Title: MAML3, Mastermind-like protein 3, Homo sapiens

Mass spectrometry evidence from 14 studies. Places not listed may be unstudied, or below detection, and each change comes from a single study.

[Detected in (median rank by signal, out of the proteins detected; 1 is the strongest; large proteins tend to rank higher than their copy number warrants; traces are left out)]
VCaP cells — no. 4300 of 7100 (1 study)
SH-SY5Y cells — no. 5100 of 7900 (2 studies, 4800 to 5500)
Merkel cell carcinoma xenograft tumor (Homo sapiens with Mus musculus) — no. 6400 of 11000 (1 study)
A375 cells — no. 5900 of 9000 (1 study)
HCT116 cells — no. 6000 of 9000 (1 study)
KCNR cells — no. 5900 of 8700 (1 study)
MAST109 cells — no. 6000 of 8700 (1 study)

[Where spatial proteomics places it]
nucleus — NCI-H2009 cells, NCI-H727 cells
ribosome (UniProt gives nucleus) — SGBS adipocytes

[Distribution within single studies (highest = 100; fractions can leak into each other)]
LCC2 cells 100, MCF7 cells 61, SK-BR-3 cells 56, HCC70 cells 49, down to HCC1187 cells 25
NALL-1 cells 100, ALL-PO cells 89, TMD5 cells 84, RCH-ACV cells 80, down to MN-60 cells 15

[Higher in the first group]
day 4 vs day 0 of neuronal differentiation — H9 human embryonic stem cells differentiating into induced neurons by NGN2 induction — 2.3x (n=2)
day 6 vs day 0 of neuronal differentiation — H9 human embryonic stem cells differentiating into induced neurons by NGN2 induction — 4.1x (n=2)
day 8 vs day 0 of neuronal differentiation — H9 human embryonic stem cells differentiating into induced neurons by NGN2 induction — 5x (n=2)
day 10 vs day 0 of neuronal differentiation — H9 human embryonic stem cells differentiating into induced neurons by NGN2 induction — 5.8x (n=2)
day 12 vs day 0 of neuronal differentiation — H9 human embryonic stem cells differentiating into induced neurons by NGN2 induction — 5.6x (n=2)

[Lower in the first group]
day 1 vs day 0 of neuronal differentiation — H9 human embryonic stem cells differentiating into induced neurons by NGN2 induction — 1.5x (n=2)
day 2 vs day 0 of neuronal differentiation — H9 human embryonic stem cells differentiating into induced neurons by NGN2 induction — 1.5x (n=2)
CTCF degradation by IAA (48 h) vs untreated — human SEM B-cell acute lymphoblastic leukemia cells carrying an auxin-inducible degron on CTCF — 1.6x (n=3)

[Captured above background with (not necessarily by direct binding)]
N-terminal miniTurbo-SOX10 pull-down vs NLS-miniTurbo control — streptavidin pull-downs of biotinylated proteins from human A375 melanoma cells expressing miniTurbo-tagged SOX10 vs streptavidin pull-downs of biotinylated proteins from human A375 melanoma cells expressing nuclear-localized miniTurbo — quantified only in mT-SOX10 (n=3)

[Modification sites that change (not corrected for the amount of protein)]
K272 acetylation (Q96JK9): catalytically inactive HDAC2 transgene vs wild type — human HAP1 cells — 1.7x higher (n=3)
K480 acetylation (Q96JK9): catalytically inactive HDAC2 transgene vs wild type — human HAP1 cells — 1.6x higher (n=3)
S370 phosphorylation (Q96JK9): 10% serum (10 min) vs untreated — human cardiac myocytes (HCM) in culture — 4.1x higher (n=4)
S373 phosphorylation (Q96JK9): 10% serum (10 min) vs untreated — human ML-1 cells — 2.1x higher (n=4)